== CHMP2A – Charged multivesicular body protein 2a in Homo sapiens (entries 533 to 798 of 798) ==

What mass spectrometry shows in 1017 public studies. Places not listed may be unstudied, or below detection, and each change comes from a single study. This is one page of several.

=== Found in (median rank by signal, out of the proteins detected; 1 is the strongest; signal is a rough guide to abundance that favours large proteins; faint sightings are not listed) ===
  astrocytes — rank 2800 of 4800 (2 studies, 2600 to 3100)
  KM12L4a cells — rank 3100 of 5600 (1 study)
  LM2 cells — rank 3500 of 7400 (1 study)
  CD34+ bone marrow cells — rank 2700 of 4100 (1 study)
  Huh7 cells — rank 3600 of 7500 (8 studies, middle half 3300 to 4000)
  GP2d cells — rank 3300 of 6200 (1 study)
  JeKo-1 cells — rank 3100 of 5500 (1 study)
  KG-1 cells — rank 3300 of 6000 (1 study)
  urinary bladder — rank 2900 of 4600 (1 study)
  iPSC-derived endothelial cells — rank 3500 of 6700 (1 study)
  Mast97 cells — rank 4000 of 8700 (1 study)
  143B cells — rank 2900 of 4500 (1 study)
  hippocampal graft (Homo sapiens with Mus musculus) — rank 3700 of 7600 (1 study)
  bronchial epithelial cells (Homo sapiens with Severe acute respiratory syndrome coronavirus 2) — rank 3100 of 5400 (1 study)
  induced hepatocytes — rank 3300 of 5900 (1 study)
  temporal lobe — rank 2600 of 3800 (1 study)
  TIG-3 cells — rank 3500 of 6700 (1 study)
  Huh7 cells (Homo sapiens with MERS coronavirus) — rank 3600 of 6900 (1 study)
  Hep3B2.1-7 cells — rank 3500 of 6600 (1 study)
  HBEC3-KT cells — rank 2900 of 4600 (1 study)
  ME-1 cells — rank 3300 of 5800 (1 study)
  liver sinusoidal endothelial cells — rank 3600 of 6800 (1 study)
  BT-20 cells — rank 3400 of 6000 (2 studies, 2200 to 4600)
  HSMM-C3 cells — rank 2800 of 4100 (1 study)
  NCI-H929 cells — rank 4000 of 8500 (1 study)
  KG-1a cells — rank 3400 of 6000 (1 study)
  RC-K8 cells — rank 3900 of 7800 (1 study)
  dermal microvascular endothelial cells — rank 3600 of 6700 (2 studies, 3000 to 4200)
  MM6 cells — rank 3400 of 5900 (1 study)
  SK-N-BE(2) cells (Homo sapiens with Human alphaherpesvirus 3) — rank 3300 of 5600 (1 study)
  HLE-B3 cells — rank 3000 of 4600 (1 study)
  N/TERT keratinocytes — rank 3000 of 4700 (1 study)
  UT-7 cells — rank 3400 of 5900 (1 study)
  cultured breast cell line — rank 3700 of 6900 (1 study)
  fibroblasts (Homo sapiens with Human betaherpesvirus 5) — rank 3700 of 6900 (1 study)
  cardiac organoids — rank 3700 of 6600 (1 study)
  HEL92.1.7 cells — rank 3500 of 5800 (1 study)
  RH36 cells — rank 3000 of 4300 (1 study)
  RPE1 cells — rank 3100 of 4600 (3 studies, 1300 to 3400)
  MEL202 R625G-DEG cells — rank 4100 of 7900 (1 study)
  iPSC-derived myoblasts — rank 3500 of 5700 (1 study)
  A673 cells — rank 3600 of 5900 (2 studies, 2800 to 4400)
  LM3 cells — rank 3400 of 5300 (1 study)
  colon cancer cells — rank 3700 of 6100 (1 study)
  HepG2 cells — rank 4300 of 8200 (5 studies, 3300 to 5700)
  IGROV1 cells — rank 3400 of 5200 (1 study)
  NB1 cells — rank 4400 of 8300 (2 studies, 4300 to 4400)
  SNU-423 cells — rank 3900 of 6600 (1 study)
  DKFZ-BT40 cells — rank 3600 of 5600 (1 study)
  MDA-MB-231-LM2 cells — rank 3600 of 5600 (1 study)
  ML-2 cells — rank 3700 of 5800 (1 study)
  Huh7 cells (Homo sapiens with SARS coronavirus) — rank 3900 of 6500 (1 study)
  SU.86.86 cells — rank 4400 of 7900 (1 study)
  DKFZ-BT66 cells — rank 3800 of 5700 (1 study)
  OVCAR-8 cells — rank 4100 of 6600 (1 study)
  iPSC-derived retinal pigment epithelium — rank 4400 of 7600 (1 study)
  SKM-1 cells — rank 3900 of 6000 (1 study)
  N/TERT-1 keratinocytes — rank 4400 of 6900 (1 study)
  fibroblasts (Homo sapiens with human cytomegalovirus) — rank 4400 of 6600 (1 study)
  KYSE-270 cells — rank 5500 of 8300 (1 study)

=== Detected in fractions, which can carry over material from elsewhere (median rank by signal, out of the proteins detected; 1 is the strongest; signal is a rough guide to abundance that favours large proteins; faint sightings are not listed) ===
  Caco-2 cells, extracellular vesicles — rank 31 of 1700 (1 study)
  LoVo cells, extracellular vesicles — rank 84 of 2000 (1 study)
  HUVEC, extracellular vesicles (Homo sapiens with Zika virus) — rank 51 of 660 (1 study)
  IGR37 cells, insoluble secretome fraction — rank 46 of 420 (1 study)
  HT-29 cells, extracellular vesicles — rank 120 of 2300 (1 study)
  COLO 205 cells, extracellular vesicles — rank 120 of 2100 (1 study)
  urine, extracellular vesicles — rank 91 of 1100 (11 studies, middle half 63 to 200)
  HIPEC cells, extracellular vesicles — rank 130 of 2200 (1 study)
  HIPEC cells, extracellular vesicles (Homo sapiens with Human betaherpesvirus 5) — rank 130 of 2300 (1 study)
  MCF10A cells, extracellular vesicles — rank 110 of 1500 (2 studies, 96 to 120)
  ARPE-19 cells, extracellular vesicles — rank 120 of 1700 (1 study)
  amniotic fluid, extracellular vesicles — rank 180 of 3400 (3 studies, 150 to 570)
  culture medium, virions (Mason-Pfizer monkey virus with Homo sapiens) — rank 38 of 140 (1 study)
  SW480 cells, extracellular vesicles — rank 170 of 2000 (1 study)
  AGS cells, extracellular vesicles — rank 180 of 1400 (1 study)
  C91/PL cells, virions (Homo sapiens with Human T-lymphotropic virus 1) — rank 230 of 2100 (1 study)
  AGS cells, extracellular vesicles (Homo sapiens with Helicobacter pylori) — rank 210 of 1600 (1 study)
  BxPC-3 cells, extracellular vesicles (Homo sapiens with Rattus norvegicus) — rank 170 of 960 (1 study)
  cardiac progenitor cells, extracellular vesicles — rank 170 of 880 (1 study)
  OMM2.5 cells, extracellular vesicles — rank 230 of 1600 (1 study)
  HEK293T cells, extracellular vesicles — rank 300 of 2300 (4 studies, 240 to 630)
  aorta, heparin cation exchange peak — rank 280 of 1900 (1 study)
  HCT116 cells, extracellular vesicles — rank 280 of 1800 (1 study)
  nasal epithelial cells, mucus — rank 450 of 4000 (1 study)
  PC-3 cells, extracellular vesicles — rank 190 of 670 (1 study)
  brain microvascular endothelial cells, extracellular vesicles — rank 290 of 1500 (1 study)
  bronchial epithelial cells, mucus — rank 460 of 4000 (1 study)
  brain microvascular endothelial cells, extracellular vesicles (Homo sapiens with Escherichia coli) — rank 270 of 1200 (1 study)
  Jurkat cells, extracellular vesicles — rank 550 of 4600 (1 study)
  BEAS-2B cells, nucleus — rank 510 of 3600 (1 study)
  PLB-985 cells, extracellular vesicles (Homo sapiens with Aspergillus fumigatus) — rank 350 of 1500 (1 study)
  foreskin fibroblasts, cytoplasm — rank 760 of 5900 (1 study)
  MDA-MB-231 cells, extracellular vesicles — rank 450 of 1900 (3 studies, 380 to 480)
  LAPC-4 cells, extracellular vesicles — rank 780 of 5600 (1 study)
  SH-SY5Y cells, extracellular neuromelanin-like granules — rank 480 of 1900 (1 study)
  SU-DHL-5 cells, chromatin — rank 640 of 3400 (1 study)
  iPSC-derived astrocytes, extracellular vesicles — rank 760 of 3600 (1 study)
  A549 cells, late endosomes (Homo sapiens with Influenza A virus) — rank 1100 of 7200 (1 study)
  metastatic melanoma tissue, extracellular vesicles — rank 1000 of 6000 (1 study)
  seminal plasma, extracellular vesicles — rank 640 of 2200 (1 study)
  iPSC-derived astrocytes, extracellular vesicles (Homo sapiens with JC polyomavirus) — rank 840 of 3600 (1 study)
  IMR-90 cells, soluble fraction — rank 1200 of 7100 (1 study)
  Expi293F cells, extracellular vesicles — rank 760 of 2900 (1 study)
  PANC-1 cells, extracellular vesicles — rank 720 of 2500 (1 study)
  MDA-MB-231 cells, membranes — rank 970 of 4300 (1 study)
  MDA-MB-231 cells, nucleus — rank 1100 of 4600 (1 study)
  MOLM-14 cells, extracellular vesicles — rank 840 of 2800 (1 study)
  vascular smooth muscle cells, extracellular vesicles — rank 1000 of 3900 (1 study)
  A549 cells, early endosomes (Homo sapiens with Influenza A virus) — rank 1400 of 7400 (1 study)
  Huh7 cells, cytoplasm — rank 1300 of 5700 (1 study)
  engineered vascular tissue, ECM-enriched extract (guanidine) — rank 1500 of 7800 (1 study)
  neuroblastoma xenograft, plasma membrane — rank 1200 of 4400 (1 study)
  foreskin fibroblasts, nucleus — rank 1200 of 4500 (1 study)
  HBEC34-KT cells, culture medium — rank 1400 of 5000 (1 study)
  engineered vascular tissue, soluble extract — rank 1800 of 8100 (1 study)

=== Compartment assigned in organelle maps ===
  cytoplasm (UniProt gives late endosome membrane and nucleus) — MRC-5 cells, fibroblasts, liver
  cytosol (UniProt gives late endosome membrane and nucleus) — NCI-H2009 cells, HFFF2 cells, SGBS adipocytes, iPSC-CMs

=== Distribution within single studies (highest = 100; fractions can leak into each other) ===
  MCF7 cells 100, SK-BR-3 cells 79, HCC1187 cells 71, HCC70 cells 68, down to HCC1954 cells 53
  T47D cells 100, MCF7 cells 82, SUM149PT cells 61, HCC1419 cells 60, down to BT-20 cells 37
  HT-29 cells 100, induced pluripotent stem cells 37, RKO cells 28
  EOL-1 cells 100, PL-21 cells 100, Mono-Mac-6 cells 99, MV4-11 cells 97, down to SKM-1 cells 36
  G-361 cells 100, A375 cells 85, RPMI-7951 cells 61, SK-MEL-1 cells 60, down to SK-MEL-3 cells 36
  TT cells 100, COR-L24 cells 45, SU.86.86 cells 14, KYSE-270 cells 5
  SK-N-AS cells 100, Jurkat cells 67, CAL-33 cells 43, HEK293T cells 38
  RPE1 cells 100, HCT116 cells 94, HEK293T cells 62, U2OS cells 28
  SNU-387 cells 100, PLC/PRF/5 cells 95, HLF cells 79, HuH-1 cells 76, down to HepG2 cells 10
  SK-MEL-147 cells 100, SK-MEL-2 cells 96, NCI-H2030 cells 85, MCF7 cells 71, down to Jurkat cells 44
  Panc 10.05 cells 100, PANC-1 cells 64, MIA PaCa-2 cells 60, SW1990 cells 60, down to AsPC-1 cells 16
  LNCaP cells 100, A549 cells 82, GAMG cells 50, MCF7 cells 37, down to HepG2 cells 2
  SNU-387 cells 100, PLC/PRF/5 cells 95, HLF cells 79, HuH-1 cells 77, down to HepG2 cells 10
  NCI-H1975 cells culture medium 100, NCI-H1437 cells culture medium 51, NCI-H23 cells culture medium 46
  CaOV3 cells 100, SK-OV-3 cells 51, IGROV1 cells 40, KURAMOCHI cells 29, down to ES-2 cells 18
  fractions of MDA-MB-231 cells: small extracellular vesicles 100, motile vesicles 36, large extracellular vesicles 32, blebbisomes 32

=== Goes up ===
  22Rv1 prostate cancer cells vs benign RWPE-1 cells, both in MEM, in human 22Rv1 prostate cancer cells vs human RWPE-1 benign prostate epithelial cells: 1.8x (n=3)
  vemurafenib (24 h) vs untreated, in human A375 melanoma cells: 1.7x (n=3)
  term vs second trimester gestation, in extracellular vesicles isolated from human amniotic fluid: 3.1x (n=6)
  Alzheimer's disease vs age-matched controls, in angular gyrus of human brain, sarkosyl-insoluble fraction: 1.8x (n=44)
  7 days storage vs immediate processing, citrate tube, in large extracellular vesicles isolated from blood plasma of healthy adults: 13x (n=3)
  bone marrow (immature) reticulocytes vs circulating reticulocytes, in human bone marrow reticulocytes vs human circulating reticulocytes isolated from peripheral blood: 1.6x (n=4)
  triple-negative breast tumor vs matched adjacent non-tumor tissue, in surgically resected breast tissue from patients with triple-negative breast cancer: 1.7x (n=9)
  20 µM E2 vs untreated, in human BT474 breast cancer cells: 1.5x (n=4)
  SARS-CoV-2 infection (24 h) vs mock, in human Calu-3 cells: 1.3x (n=3)
  colon tumour vs non-tumour mucosa, in extracellular vesicles isolated from the interstitium of human colon tissue: 1.9x (n=10)
  cortical organoids (IDMA medium) vs undifferentiated iPSCs, in 10-week cortical organoids differentiated from human induced pluripotent stem cells vs human induced pluripotent stem cells (UCLiOO017-A-1 line): 2.8x (n=3)
  cortical organoids (BrainPhys medium) vs undifferentiated iPSCs, in 10-week cortical organoids differentiated from human induced pluripotent stem cells vs human induced pluripotent stem cells (UCLiOO017-A-1 line): 2.5x (n=3)
  Torin vs DMSO, in cultured human cells (FamC set): 1.3x (n=4)
  conversion into adipocyte-like cells vs non-converted fibroblasts, in normal human dermal fibroblasts cultured in vitro: 1.7x (n=6)
  60 days of differentiation vs undifferentiated stem cells, in human neocortex-derived neuroepithelial stem cell cultures: 1.8x (n=3)
  90 days of differentiation vs undifferentiated stem cells, in human neocortex-derived neuroepithelial stem cell cultures: 1.7x (n=3)
  120 days of differentiation vs undifferentiated stem cells, in human neocortex-derived neuroepithelial stem cell cultures: 2.5x (n=2)
  embryoid body differentiation vs undifferentiated stem cells, in embryoid bodies differentiated from human HS980 embryonic stem cells vs human HS980 embryonic stem cells: 1.5x (n=3)
  polychromatophilic stage vs late basophilic stage, in FACS-sorted erythroid cells from in vitro differentiation of human CD34+ hematopoietic stem and progenitor cells: 1.7x (n=4)
  orthochromatic stage vs polychromatophilic stage, in FACS-sorted erythroid cells from in vitro differentiation of human CD34+ hematopoietic stem and progenitor cells: 1.7x (n=4)
  5 µM FRB44 vs untreated, in patient-derived GNS166 glioma stem cells cultured as adherent neural stem cell cultures: 1.7x (n=4)
  5 µM FRB56 vs untreated, in patient-derived GNS166 glioma stem cells cultured as adherent neural stem cell cultures: 2x (n=4)
  GTPBP8 knockout vs wild type, in mitochondria isolated from human HEK293 cells: 6.2x (n=3)
  chronic heat stress 39 °C for 4 days vs 37 °C, Hsp90α knockout, in human HEK293T cells: 1.6x (n=3)
  chronic heat stress 39 °C for 4 days vs 37 °C, Hsp90β knockout, in human HEK293T cells: 1.6x (n=3)
  MG132 vs DMSO in cysteine-free medium, in human HEK293T cells: 1.8x (n=4)
  miR-940 overexpression vs control pre-miR transfection, in human HT-1080 fibrosarcoma cells: 2.6x (n=4)
  day 7 vs day 0 of differentiation, in human imBMEP-A immortalized bone marrow erythroid progenitor cells: 2.1x (n=8)
  Inflachromene (5 days) vs untreated, in proliferative early-passage human IMR90 lung fibroblasts: 1.6x (n=3)
  induced hepatocytes vs iPSCs, both control, in induced hepatocytes differentiated from human iPSCs in culture vs human induced pluripotent stem cells: 2.2x (n=5)
  day 1 vs day 0 of neuronal differentiation, in H9 human embryonic stem cells differentiating into induced neurons by NGN2 induction: 1.7x (n=2)
  day 2 vs day 0 of neuronal differentiation, in H9 human embryonic stem cells differentiating into induced neurons by NGN2 induction: 2x (n=2)
  day 4 vs day 0 of neuronal differentiation, in H9 human embryonic stem cells differentiating into induced neurons by NGN2 induction: 2.7x (n=2)
  day 6 vs day 0 of neuronal differentiation, in H9 human embryonic stem cells differentiating into induced neurons by NGN2 induction: 2.5x (n=2); this study has 3 more such comparisons
  day 7 of neuronal induction vs undifferentiated iPSCs, in human iPSC-derived cells carrying doxycycline-inducible NGN2, cultured feeder-free: 1.8x (n=3)
  day 14 of neuronal induction vs undifferentiated iPSCs, in human iPSC-derived cells carrying doxycycline-inducible NGN2, cultured feeder-free: 1.8x (n=3)
  day 3 vs day 0 of doxycycline-induced NGN3 differentiation, in human NGN3-inducible iPSC-derived neurons (NGN3m line) differentiated in culture: 1.5x (n=3)
  apical-out suspension culture vs Matrigel culture, both in differentiation medium for 6 days, in human jejunal enteroids derived from adult stem cells: 2x (n=4)
  heat shock (1 h recovery) vs mock shock, in NP-40-soluble proteins of human K562 cells: 1.3x (n=3)
  MYLIP knockdown vs non-targeting control, in lysosomes isolated by Lyso-IP from human K562 CRISPRi cells (total lysosomal extract): 2.5x (n=3)
  ATP6V1E1 knockdown vs non-targeting control, in lysosomes isolated by Lyso-IP from human K562 CRISPRi cells (total lysosomal extract): 1.7x (n=3)
  differentiation day 3 (72 h) vs proliferating myoblasts (day -1), in immortalized human KM155C25 skeletal muscle satellite cells: 1.4x (n=3)
  LNCaP prostate cancer cells vs benign RWPE-1 cells, both in MEM, in human LNCaP prostate cancer cells vs human RWPE-1 benign prostate epithelial cells: 1.6x (n=3)
  day 15 of differentiation vs day 0, wild type, in human LUHMES cells differentiated towards neurons in culture: 1.9x (n=3)
  radioresistant vs parental (radiosensitive), in human MDA-MB-231 triple-negative breast cancer cells: 1.6x (n=3)
  formalin-fixed paraffin-embedded vs fresh frozen preservation, in WHO grade I meningioma tumour tissue from patients: 2.3x (n=8)
  5 uM brequinar (24 h) vs DMSO, in human PaTu-8988T pancreatic cancer cells: 1.4x (n=3)
  periprosthetic joint infection vs non-infectious arthroplasty failure, in sonicate fluid from arthroplasty components removed at revision surgery from people: 2.3x (n=24)
  DYRK1A inhibitor SM13797 (24 h) vs DMSO, in human THP-1 cells: 1.4x (n=3)
  DON vs untreated, in human U1 promonocytic cells latently infected with HIV-1: 1.3x (n=3)
  DON plus prostratin vs untreated, in human U1 promonocytic cells latently infected with HIV-1: 1.3x (n=3)
  H2O2 (5 min) vs untreated, in chromatin fraction of human U2OS cells: 3.9x (n=4)
  GRASP55 knockout vs wild type, in secreted proteins in culture medium of human WI-26 fibroblasts: 1.8x (n=4)

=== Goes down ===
  auranofin vs untreated control, in human A375 melanoma cells: 1.7x (n=3)
  CR-1-31-B (10 nM, 36 h) vs DMSO, in human A375 melanoma cells: 1.9x (n=4)
  CR-1-31-B (10 nM, 36 h) vs DMSO, in BRAF-inhibitor-resistant human A375R melanoma cells selected with PLX4032: 1.7x (n=4)
  adipogenic differentiation (14 days) vs undifferentiated, in human bone marrow-derived mesenchymal stromal cells expanded in culture: 2x (n=5)
  Barrett's esophagus vs normal esophagus, in esophageal biopsies from humans: 1.6x (n=5)
  invasive carcinoma vs FOXJ1-negative epithelium, in laser-microdissected epithelial cells from human fallopian tube lesions and high-grade serous carcinoma: 1.5x (n=6)
  IFNα2a vs untreated, in USP18 knockout, in human HAP1 cells: quantified only in KO (n=3)
  cPDS vs untreated, in human HEK293T cells: 1.7x (n=5)
  HCMV infection (48 h) vs mock, in wild-type cells, in human HFF-1 foreskin fibroblasts: 1.9x (n=4)
  HCMV infection (72 h) vs mock, in wild-type cells, in human HFF-1 foreskin fibroblasts: 1.6x (n=4)
  HCMV infection (48 h) vs mock, in ZAP knockout cells, in human HFF-1 foreskin fibroblasts: 2.5x (n=4)
  JC polyomavirus infection (day 14) vs mock infection, in small extracellular vesicles from the supernatant of human iPSC-derived astrocytes: 1.5x (n=4)
  JC polyomavirus infection (day 21) vs mock infection, in small extracellular vesicles from the supernatant of human iPSC-derived astrocytes: 1.7x (n=4)
  JC polyomavirus infection (day 28) vs mock infection, in small extracellular vesicles from the supernatant of human iPSC-derived astrocytes: 2x (n=4)
  TNFα and IL-1β stimulation (14 days) vs unstimulated, in small extracellular vesicles from the supernatant of human iPSC-derived astrocytes: 2x (n=5)
  day 7 of neuronal differentiation vs undifferentiated iPSCs, in human KOLF2.1J iPSCs differentiated into neurons in culture: 2.2x (n=5)
  day 14 of neuronal differentiation vs undifferentiated iPSCs, in human KOLF2.1J iPSCs differentiated into neurons in culture: 1.9x (n=5)
  day 21 of neuronal differentiation vs undifferentiated iPSCs, in human KOLF2.1J iPSCs differentiated into neurons in culture: 4.6x (n=5)
  day 28 of neuronal differentiation vs undifferentiated iPSCs, in human KOLF2.1J iPSCs differentiated into neurons in culture: 3.1x (n=5)
  day 7 of differentiation vs day 0 iPSCs, in human Ff-I01 iPSCs differentiated into hepatocyte-like cells in 2D culture: 1.6x (n=3)
  day 9 of differentiation vs day 0 iPSCs, in human Ff-I01 iPSCs differentiated into hepatocyte-like cells in 2D culture: 2.1x (n=3)
  day 11 of differentiation vs day 0 iPSCs, in human Ff-I01 iPSCs differentiated into hepatocyte-like cells in 2D culture: 2.1x (n=3)
  day 13 of differentiation vs day 0 iPSCs, in human Ff-I01 iPSCs differentiated into hepatocyte-like cells in 2D culture: 2.5x (n=3); this study has 2 more such comparisons
  CTL019 CAR-T cells (3 days) vs no CAR-T cells, non-targeting control, in human JeKo-1 mantle cell lymphoma cells with CRISPR activation: 1.9x (n=3)
  100 nM CG-428 (2 h) vs DMSO, in human KM-12 colorectal cancer cells: 1.5x (n=3)
  MALAT1 knockdown vs negative control, in human LM3 hepatocellular carcinoma cells: 1.9x (n=3)
  palbociclib (7 days) vs DMSO, in serum-containing medium, in human MDA-MB-231 breast cancer cells: 1.4x (n=2)
  palbociclib (7 days) vs DMSO, serum-free medium for the last 24 h, in human MDA-MB-231 breast cancer cells: 1.3x (n=3)
  100 nM crenolanib vs DMSO control, in extracellular vesicles secreted by human MOLM-14 acute myeloid leukemia cells: 1.6x (n=3)
  10 nM crenolanib plus 50 nM HPI-1 vs DMSO control, in extracellular vesicles secreted by human MOLM-14 acute myeloid leukemia cells: 1.5x (n=3)
  M1 polarization (LPS + IFN-gamma) vs M2 polarization (IL-4 + IL-13), in in vitro polarized macrophages derived from blood monocytes of healthy donors: 1.8x (n=3)
  acinar cell carcinoma vs normal, in formalin-fixed paraffin-embedded pancreas tissue from people: 1.5x (n=9)
  ZNF217 knockout vs wild type, in human RC-K8 lymphoma cell clones: 1.3x (n=4)
  palbociclib alone (enlarged) vs palbociclib plus Torin1 for 6 days, in human RPE1 cells arrested in G1 with palbociclib: 1.6x (n=3)
  enlarged cells vs contact-inhibited cells, both in palbociclib for 6 days, in human RPE1 cells arrested in G1 with palbociclib: 1.4x (n=3)
  SW620 vs SW480 cells, in human SW620 colorectal adenocarcinoma cells vs human SW480 colorectal adenocarcinoma cells: 1.7x (n=3)
  chronic vs acute stimulation at day 8, in in vitro stimulated primary human T cells: 3x (n=3)
  recipients 4 weeks after transplantation vs donors before transplantation, in urine of people in living kidney transplantation: 2.7x (n=23)
  recipients 1 year after transplantation vs donors before transplantation, in urine of people in living kidney transplantation: 2.5x (n=4)

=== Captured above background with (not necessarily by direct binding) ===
  6psHA pull-down vs biotin alone, in pull-downs with NeutrAvidin beads from lysates of human bone marrow stromal cells: 4.7x (n=5)
  GRA35-HA pull-down vs untagged control pull-down, in anti-HA pull-downs from human foreskin fibroblasts infected with Toxoplasma gondii: 8.2x (n=4)
  TurboID-TMEM192 vs cytosolic TurboID-NES, both after starvation and replenishment, in streptavidin pull-downs of biotinylated proteins from human Flp-In T-REx 293 cells expressing TurboID fusions: quantified only in TMEM192 replenished (n=3)
  GAG-BCAP pull-down vs GAG-eDHFR control, in Virotrap particles released from human HEK293T cells: 2.2x (n=3)
  mature ISG15 bait vs eDHFR bait, both with interferon-α for 24 h, in anti-FLAG Virotrap particle pull-downs from human HEK293T cells: 2.7x (n=4)
  non-conjugatable ISG15 bait vs eDHFR bait, both with interferon-α for 24 h, in anti-FLAG Virotrap particle pull-downs from human HEK293T cells: 2.2x (n=4)
  ISG15 precursor bait vs eDHFR bait, both with interferon-α for 24 h, in anti-FLAG Virotrap particle pull-downs from human HEK293T cells: 2.3x (n=4)
  PXN full-length pull-down vs eDHFR control, in Virotrap particle anti-FLAG pull-downs from human HEK293T cells: 2x (n=3)
  anti-USP15 IP vs IgG IP, both after mitomycin C, in immunoprecipitates from human MV4-11 acute myeloid leukemia cells: 20x (n=3)
  StcE E447D pull-down vs unenriched lysate, in StcE E447D mucin pull-downs from human SK-BR-3 breast cancer cell lysate vs human SK-BR-3 breast cancer cell lysate: 25x (n=3)
  GFP-VPS4a pull-down vs GFP control pull-down, in anti-GFP pull-downs from human U2OS cells: quantified only in VPS4a bait (n=3)

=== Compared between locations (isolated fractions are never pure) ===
  anion exchange late peak vs protein extract, in guanidine-HCl extracts of thoracic aortic aneurysm tissue from patients: 7.4x lower (n=4)
  heparin cation exchange peak vs protein extract, in guanidine-HCl extracts of thoracic aortic aneurysm tissue from patients: 11x higher (n=4)
  density fraction 7 (mitochondria-enriched EVs) vs fraction 4 (endo-lysosomal-enriched EVs), in extracellular vesicles isolated by density gradient from postmortem brain tissue of individuals with Alzheimer's disease: 2x higher (n=8)
  P1 subpopulation vs unfractionated bulk sEVs, in Homo sapiens cardiac progenitor cells extracellular vesicles: 1.6x higher (n=4)
  P2 subpopulation vs unfractionated bulk sEVs, in Homo sapiens cardiac progenitor cells extracellular vesicles: 1.9x higher (n=4)
  P3 vs P2 subpopulation, in small extracellular vesicles from human cardiac progenitor cell cultures, SEC-separated: 2.1x lower (n=4)
  nucleus vs cytosol, resting cells, in Homo sapiens CD4+ T cells: 3.1x lower (n=3)
  membrane/organelle fraction vs cytosol, resting cells, in Homo sapiens CD4+ T cells: 2x lower (n=3)
  exomeres vs extracellular vesicle pellet, 2D culture, in conditioned medium of human DiFi colorectal cancer cells: quantified only in EV pellet 2D (n=3)
  supermeres vs extracellular vesicle pellet, 2D culture, in conditioned medium of human DiFi colorectal cancer cells: quantified only in EV pellet 2D (n=3)
  non-vesicular fraction vs small EVs, in conditioned medium of human DiFi colorectal cancer cells grown in a 3D hollow-fiber bioreactor: quantified only in Small EVs (n=4)
  fibroblastic foci vs IPF alveoli, in laser-capture microdissected formalin-fixed lung tissue from humans: 1.8x lower (n=12)
  foreskin fibroblasts vs HS980 embryonic stem cells, in Homo sapiens: 1.4x higher (n=3)
  nuclear vs cytoplasmic fraction, mock-infected, in Homo sapiens foreskin fibroblasts: 1.6x lower (n=3)
  nuclear fraction vs cytoplasmic fraction, in Homo sapiens HEK293F cells: 1.5x lower (n=4)
  HepG2 cells vs PH5CH hepatocytes, in Homo sapiens: 4.2x lower (n=3)
  HLE cells vs PH5CH hepatocytes, in Homo sapiens: 1.6x higher (n=3)
  HT-29 cells vs iPSCs, in Homo sapiens: 2.7x higher (n=3)
  30,000 g pellet vs 10,000 g pellet, in extracellular vesicles from conditioned medium of human Jurkat cells: 1.5x lower (n=3)
  KURAMOCHI vs CAOV3 cells, in Homo sapiens: 3x lower (n=6)
  MoVes vs small EVs, in extracellular vesicles from human MDA-MB-231 breast cancer cells: 2.7x lower (n=3)
  extracellular vesicle fraction vs soluble factor fraction, in serum-free conditioned medium of human MRC5 lung fibroblasts: quantified only in EV fraction (n=5)
  PC3 vs 22RV1 cells, both vehicle controls in full medium, in Homo sapiens: 2.7x lower (n=2)
  RKO cells vs iPSCs, in Homo sapiens: 1.3x lower (n=3)
  small extracellular vesicles vs cell lysate, in human SW480 colorectal cancer cells: 4.6x higher (n=3)

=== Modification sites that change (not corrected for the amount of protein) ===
  S203 phosphorylation (O43633): 30 min anti-IgM stimulation vs unstimulated, both with DMSO solvent, in human BL-2 Burkitt lymphoma cells: 1.6x higher (n=2)
  S203 phosphorylation (O43633): CRP-XL (10 µg/ml, 5 min) vs resting, in washed blood platelets from healthy adult volunteers: 1.9x higher (n=5)
  S203 phosphorylation (O43633): vvDD-IL2 vaccinia virus infection vs mock, in human PANC-1 pancreatic carcinoma cells: 2x higher (n=4)
  S203 phosphorylation (O43633): kinase-dead DYRK1A(K188R)-SFB vs wild-type DYRK1A-SFB overexpression, in human RPE-1 retinal pigment epithelial cells: 1.5x lower (n=4)
  T112 phosphorylation (O43633): Prostetin (250 nM, 1 h) vs DMSO, both stimulated with bFGF, in human D425 medulloblastoma cells: 1.4x lower (n=3)